## SQDG 17:0_18:3

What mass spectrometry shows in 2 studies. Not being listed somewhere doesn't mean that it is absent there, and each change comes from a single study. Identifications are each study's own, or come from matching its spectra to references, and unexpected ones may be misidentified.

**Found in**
- aerial parts (Arabidopsis thaliana)  1 study
- leaf (Ocimum basilicum)  1 study
- aerial parts (Oryza sativa)  1 study
- aerial parts (Solanum melongena)  1 study